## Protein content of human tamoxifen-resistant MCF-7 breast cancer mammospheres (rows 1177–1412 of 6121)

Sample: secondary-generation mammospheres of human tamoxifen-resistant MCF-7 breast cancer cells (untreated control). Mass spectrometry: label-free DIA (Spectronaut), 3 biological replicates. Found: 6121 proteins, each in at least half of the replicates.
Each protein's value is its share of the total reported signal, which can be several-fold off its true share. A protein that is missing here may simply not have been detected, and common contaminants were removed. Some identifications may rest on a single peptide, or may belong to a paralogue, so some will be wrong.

Rank,Gene,Protein,Share (%)
1177,CERS6,Ceramide synthase 6,0.014
1178,PKLR,Pyruvate kinase PKLR,0.014
1179,SEC13,Protein SEC13 homolog,0.014
1180,CDV3,Protein CDV3 homolog,0.014
1181,MRPS9,Small ribosomal subunit protein uS9m,0.014
1182,POLDIP2,Polymerase delta-interacting protein 2,0.014
1183,PAPSS2,Bifunctional 3'-phosphoadenosine 5'-phosphosulfate synthase 2,0.014
1184,LYSMD2,LysM and putative peptidoglycan-binding domain-containing protein 2,0.014
1185,MRPL54,Large ribosomal subunit protein mL54,0.014
1186,CD99,CD99 antigen,0.014
1187,PAXBP1,PAX3- and PAX7-binding protein 1,0.014
1188,BAX,Apoptosis regulator BAX,0.014
1189,MRPL9,Large ribosomal subunit protein bL9m,0.014
1190,DDAH1,"N(G),N(G)-dimethylarginine dimethylaminohydrolase 1",0.014
1191,UBQLN4,Ubiquilin-4,0.014
1192,NIT1,Deaminated glutathione amidase,0.014
1193,NIPSNAP1,Protein NipSnap homolog 1,0.014
1194,GNL3,Guanine nucleotide-binding protein-like 3,0.014
1195,MRPL57,Large ribosomal subunit protein mL63,0.014
1196,TACSTD2,Tumor-associated calcium signal transducer 2,0.014
1197,EEF2K,Eukaryotic elongation factor 2 kinase,0.014
1198,RCOR1,REST corepressor 1,0.014
1199,CTNNA1,Catenin alpha-1,0.014
1200,NRGN,Neurogranin,0.014
1201,KIF4A,Chromosome-associated kinesin KIF4A,0.014
1202,DPY30,Protein dpy-30 homolog,0.014
1203,SHMT1,"Serine hydroxymethyltransferase, cytosolic",0.014
1204,ZNF706,Zinc finger protein 706,0.014
1205,ELOVL5,Very long chain fatty acid elongase 5,0.014
1206,DTD1,D-aminoacyl-tRNA deacylase 1,0.014
1207,GCAT,"2-amino-3-ketobutyrate coenzyme A ligase, mitochondrial",0.014
1208,RPRD1B,Regulation of nuclear pre-mRNA domain-containing protein 1B,0.014
1209,HID1,Protein HID1,0.014
1210,YIPF3,Protein YIPF3,0.014
1211,HSD17B11,Estradiol 17-beta-dehydrogenase 11,0.014
1212,ARMC1,Armadillo repeat-containing protein 1,0.014
1213,TRNT1,"CCA tRNA nucleotidyltransferase 1, mitochondrial",0.014
1214,DNM1L,Dynamin-1-like protein,0.014
1215,PTGFRN,Prostaglandin F2 receptor negative regulator,0.014
1216,PAK4,Serine/threonine-protein kinase PAK 4,0.014
1217,ABCE1,ATP-binding cassette sub-family E member 1,0.014
1218,ABHD16A,Phosphatidylserine lipase ABHD16A,0.014
1219,TMEM179B,Transmembrane protein 179B,0.014
1220,RAP1GDS1,Rap1 GTPase-GDP dissociation stimulator 1,0.014
1221,ATP5MF,"ATP synthase F(0) complex subunit f, mitochondrial",0.014
1222,PRKCI,Protein kinase C iota type,0.014
1223,HDHD2,Haloacid dehalogenase-like hydrolase domain-containing protein 2,0.014
1224,ARHGEF1,Rho guanine nucleotide exchange factor 1,0.013
1225,SEL1L,Protein sel-1 homolog 1,0.013
1226,GPS1,COP9 signalosome complex subunit 1,0.013
1227,RANBP2,E3 SUMO-protein ligase RanBP2,0.013
1228,ATP1B3,Sodium/potassium-transporting ATPase subunit beta-3,0.013
1229,ILK,Scaffold protein ILK,0.013
1230,ATP6V1F,V-type proton ATPase subunit F,0.013
1231,DNAJC2,DnaJ homolog subfamily C member 2,0.013
1232,FLII,Protein flightless-1 homolog,0.013
1233,USP7,Ubiquitin carboxyl-terminal hydrolase 7,0.013
1234,CRNKL1,Crooked neck-like protein 1,0.013
1235,POLR2F,"DNA-directed RNA polymerases I, II, and III subunit RPABC2",0.013
1236,UQCRC2,"Cytochrome b-c1 complex subunit 2, mitochondrial",0.013
1237,CPOX,"Oxygen-dependent coproporphyrinogen-III oxidase, mitochondrial",0.013
1238,ZC3H6,Zinc finger CCCH domain-containing protein 6,0.013
1239,SEPHS1,"Selenide, water dikinase 1",0.013
1240,COG3,Conserved oligomeric Golgi complex subunit 3,0.013
1241,FIS1,Mitochondrial fission 1 protein,0.013
1242,DERL1,Derlin-1,0.013
1243,FITM2,Acyl-coenzyme A diphosphatase FITM2,0.013
1244,NBPF19/NBPF14,NBPF family member NBPF19,0.013
1245,NAGA,Alpha-N-acetylgalactosaminidase,0.013
1246,SSR3,Translocon-associated protein subunit gamma,0.013
1247,OSBP,Oxysterol-binding protein 1,0.013
1248,PTPN1,Tyrosine-protein phosphatase non-receptor type 1,0.013
1249,HM13,Signal peptide peptidase,0.013
1250,SLC35A4,SLC35A4 upstream open reading frame protein,0.013
1251,GNAI2,Guanine nucleotide-binding protein G(i) subunit alpha-2,0.013
1252,COA4,"Cytochrome c oxidase assembly factor 4 homolog, mitochondrial",0.013
1253,ATP6V0C,V-type proton ATPase proteolipid subunit,0.013
1254,CCDC30,Coiled-coil domain-containing protein 30,0.013
1255,DRG1,Developmentally-regulated GTP-binding protein 1,0.013
1256,TCAF1,TRPM8 channel-associated factor 1,0.013
1257,UBE2Z,Ubiquitin-conjugating enzyme E2 Z,0.013
1258,NSFL1C,NSFL1 cofactor p47,0.013
1259,RAB22A,Ras-related protein Rab-22A,0.013
1260,COPS5,COP9 signalosome complex subunit 5,0.013
1261,UFC1,Ubiquitin-fold modifier-conjugating enzyme 1,0.013
1262,THNSL1,Threonine synthase-like 1,0.013
1263,BAG6,Large proline-rich protein BAG6,0.013
1264,CYFIP1,Cytoplasmic FMR1-interacting protein 1,0.013
1265,SDHAF2,"Succinate dehydrogenase assembly factor 2, mitochondrial",0.013
1266,ASF1B,Histone chaperone ASF1B,0.013
1267,LACTB,"Serine beta-lactamase-like protein LACTB, mitochondrial",0.013
1268,YIPF4,Protein YIPF4,0.013
1269,PEPD,Xaa-Pro dipeptidase,0.013
1270,WDR82,WD repeat-containing protein 82,0.013
1271,LASP1,LIM and SH3 domain protein 1,0.013
1272,CFDP1,Craniofacial development protein 1,0.013
1273,NHP2,H/ACA ribonucleoprotein complex subunit 2,0.013
1274,RFT1,Man(5)GlcNAc(2)-PP-dolichol translocation protein RFT1,0.013
1275,NOP2,28S rRNA (cytosine(4447)-C(5))-methyltransferase,0.013
1276,OSTF1,Osteoclast-stimulating factor 1,0.013
1277,NAP1L1,Nucleosome assembly protein 1-like 1,0.013
1278,NASP,Nuclear autoantigenic sperm protein,0.013
1279,CSTF1,Cleavage stimulation factor subunit 1,0.013
1280,NXN,Nucleoredoxin,0.013
1281,APIP,Methylthioribulose-1-phosphate dehydratase,0.013
1282,STXBP3,Syntaxin-binding protein 3,0.013
1283,PURB,Transcriptional regulator protein Pur-beta,0.013
1284,DHRS7,Dehydrogenase/reductase SDR family member 7,0.013
1285,SNRNP40,U5 small nuclear ribonucleoprotein 40 kDa protein,0.013
1286,NOP58,Nucleolar protein 58,0.013
1287,SNAPC4,snRNA-activating protein complex subunit 4,0.013
1288,NIPSNAP2,Protein NipSnap homolog 2,0.013
1289,H2AZ1/H2AZ2,Histone H2A.Z,0.013
1290,BACC1,BPTF-associated chromatin complex component 1,0.013
1291,EXOC4,Exocyst complex component 4,0.013
1292,COG7,Conserved oligomeric Golgi complex subunit 7,0.013
1293,B3GAT3,Galactosylgalactosylxylosylprotein 3-beta-glucuronosyltransferase 3,0.013
1294,NAA25,"N-alpha-acetyltransferase 25, NatB auxiliary subunit",0.013
1295,PPP1R10,Serine/threonine-protein phosphatase 1 regulatory subunit 10,0.012
1296,CST3,Cystatin-C,0.012
1297,SURF1,Surfeit locus protein 1,0.012
1298,FDXR,"NADPH:adrenodoxin oxidoreductase, mitochondrial",0.012
1299,PDCL3,Phosducin-like protein 3,0.012
1300,C11orf98,Uncharacterized protein C11orf98,0.012
1301,THUMPD3,tRNA (guanine(6)-N(2))-methyltransferase THUMP3,0.012
1302,PTGES,Prostaglandin E synthase,0.012
1303,WASL,Actin nucleation-promoting factor WASL,0.012
1304,SET,Protein SET,0.012
1305,PLGRKT,Plasminogen receptor (KT),0.012
1306,SART1,U4/U6.U5 tri-snRNP-associated protein 1,0.012
1307,MREG,Melanoregulin,0.012
1308,CMTR2,Cap-specific mRNA (nucleoside-2'-O-)-methyltransferase 2,0.012
1309,SRSF10,Serine/arginine-rich splicing factor 10,0.012
1310,LSS,Lanosterol synthase,0.012
1311,TRIP13,Pachytene checkpoint protein 2 homolog,0.012
1312,TRAM1,Translocating chain-associated membrane protein 1,0.012
1313,TST,Thiosulfate sulfurtransferase,0.012
1314,VAV2,Guanine nucleotide exchange factor VAV2,0.012
1315,MAPRE3,Microtubule-associated protein RP/EB family member 3,0.012
1316,LSM2,U6 snRNA-associated Sm-like protein LSm2,0.012
1317,FH,"Fumarate hydratase, mitochondrial",0.012
1318,HSPA14,Heat shock 70 kDa protein 14,0.012
1319,PLS1,Plastin-1,0.012
1320,MCM2,DNA replication licensing factor MCM2,0.012
1321,ACACA,Acetyl-CoA carboxylase 1,0.012
1322,SH3GL1,Endophilin-A2,0.012
1323,CDK5,Cyclin-dependent kinase 5,0.012
1324,RABGAP1,Rab GTPase-activating protein 1,0.012
1325,ABHD10,"Palmitoyl-protein thioesterase ABHD10, mitochondrial",0.012
1326,PLAA,Phospholipase A-2-activating protein,0.012
1327,EPB41L5,Band 4.1-like protein 5,0.012
1328,MRPS18B,Small ribosomal subunit protein mS40,0.012
1329,WASHC4,WASH complex subunit 4,0.012
1330,MRPL38,Large ribosomal subunit protein mL38,0.012
1331,GAPVD1,GTPase-activating protein and VPS9 domain-containing protein 1,0.012
1332,IGFBP2,Insulin-like growth factor-binding protein 2,0.012
1333,TUBA4A,Tubulin alpha-4A chain,0.012
1334,ZMYM2,Zinc finger MYM-type protein 2,0.012
1335,PRMT3,Protein arginine N-methyltransferase 3,0.012
1336,TUBB2A,Tubulin beta-2A chain,0.012
1337,WDHD1,WD repeat and HMG-box DNA-binding protein 1,0.012
1338,POLR2H,"DNA-directed RNA polymerases I, II, and III subunit RPABC3",0.012
1339,PLCB3,"1-phosphatidylinositol 4,5-bisphosphate phosphodiesterase beta-3",0.012
1340,WASF2,Actin-binding protein WASF2,0.012
1341,PRRC2A,Protein PRRC2A,0.012
1342,C11orf68,UPF0696 protein C11orf68,0.012
1343,BTF3L4,Transcription factor BTF3 homolog 4,0.012
1344,DDX27,Probable ATP-dependent RNA helicase DDX27,0.012
1345,TOMM40,Mitochondrial import receptor subunit TOM40 homolog,0.012
1346,TXLNA,Alpha-taxilin,0.012
1347,LSG1,Large subunit GTPase 1 homolog,0.012
1348,KIAA2013,Uncharacterized protein KIAA2013,0.012
1349,MRPL3,Large ribosomal subunit protein uL3m,0.012
1350,DCPS,m7GpppX diphosphatase,0.012
1351,JAGN1,Protein jagunal homolog 1,0.012
1352,TMED3,Transmembrane emp24 domain-containing protein 3,0.012
1353,JUP,Junction plakoglobin,0.012
1354,CAB39,Calcium-binding protein 39,0.012
1355,RECQL,ATP-dependent DNA helicase Q1,0.012
1356,GRWD1,Glutamate-rich WD repeat-containing protein 1,0.012
1357,UQCC3,Ubiquinol-cytochrome-c reductase complex assembly factor 3,0.012
1358,WDR12,Ribosome biogenesis protein WDR12,0.012
1359,NSDHL,"Sterol-4-alpha-carboxylate 3-dehydrogenase, decarboxylating",0.012
1360,ITPR3,"Inositol 1,4,5-trisphosphate-gated calcium channel ITPR3",0.012
1361,STRN,Striatin,0.012
1362,L1RE1,LINE-1 retrotransposable element ORF1 protein,0.012
1363,FAM104B,Protein FAM104B,0.012
1364,CPT2,"Carnitine O-palmitoyltransferase 2, mitochondrial",0.012
1365,LSM14B,Protein LSM14 homolog B,0.012
1366,FKBP8,Peptidyl-prolyl cis-trans isomerase FKBP8,0.012
1367,NUBP1,Cytosolic Fe-S cluster assembly factor NUBP1,0.012
1368,RAB8A,Ras-related protein Rab-8A,0.012
1369,PPP1R9B,Neurabin-2,0.012
1370,AIFM2,Ferroptosis suppressor protein 1,0.012
1371,CCT2,T-complex protein 1 subunit beta,0.012
1372,TIAL1,Nucleolysin TIAR,0.012
1373,PI4KA,Phosphatidylinositol 4-kinase alpha,0.011
1374,IKBIP,Inhibitor of nuclear factor kappa-B kinase-interacting protein,0.011
1375,MT-ND4,NADH-ubiquinone oxidoreductase chain 4,0.011
1376,GOLM1,Golgi membrane protein 1,0.011
1377,EIF2B4,Translation initiation factor eIF2B subunit delta,0.011
1378,TXNDC9,Thioredoxin domain-containing protein 9,0.011
1379,RAP1A,Ras-related protein Rap-1A,0.011
1380,DBR1,Lariat debranching enzyme,0.011
1381,MPST,3-mercaptopyruvate sulfurtransferase,0.011
1382,RPS27A,Ubiquitin-ribosomal protein eS31 fusion protein,0.011
1383,TRIR,Telomerase RNA component interacting RNase,0.011
1384,TNKS1BP1,182 kDa tankyrase-1-binding protein,0.011
1385,GAR1,H/ACA ribonucleoprotein complex subunit 1,0.011
1386,MRPS30,Large ribosomal subunit protein mL65,0.011
1387,ITGAV,Integrin alpha-V,0.011
1388,DHX29,ATP-dependent RNA helicase DHX29,0.011
1389,MEMO1,Protein MEMO1,0.011
1390,UBR5,E3 ubiquitin-protein ligase UBR5,0.011
1391,AURKA,Aurora kinase A,0.011
1392,ARAP2,"Arf-GAP with Rho-GAP domain, ANK repeat and PH domain-containing protein 2",0.011
1393,PPP2R2A,Serine/threonine-protein phosphatase 2A 55 kDa regulatory subunit B alpha isoform,0.011
1394,OGT,UDP-N-acetylglucosamine--peptide N-acetylglucosaminyltransferase 110 kDa subunit,0.011
1395,GTF3C1,General transcription factor 3C polypeptide 1,0.011
1396,PPP5C,Serine/threonine-protein phosphatase 5,0.011
1397,PIGS,GPI-anchor transamidase component PIGS,0.011
1398,TSTD1,Thiosulfate:glutathione sulfurtransferase,0.011
1399,MRPL41,Large ribosomal subunit protein mL41,0.011
1400,FLNA,Filamin-A,0.011
1401,RNASEH2C,Ribonuclease H2 subunit C,0.011
1402,SCYL1,N-terminal kinase-like protein,0.011
1403,PICALM,Phosphatidylinositol-binding clathrin assembly protein,0.011
1404,SON,Protein SON,0.011
1405,IRF2BP1,Interferon regulatory factor 2-binding protein 1,0.011
1406,RBM28,RNA-binding protein 28,0.011
1407,GALNT7,N-acetylgalactosaminyltransferase 7,0.011
1408,ARLN,Sarcoplasmic/endoplasmic reticulum calcium ATPase regulator ARLN,0.011
1409,TRIM25,E3 ubiquitin/ISG15 ligase TRIM25,0.011
1410,NUP133,Nuclear pore complex protein Nup133,0.011
1411,POFUT1,GDP-fucose protein O-fucosyltransferase 1,0.011
1412,TGOLN2,Trans-Golgi network integral membrane protein 2,0.011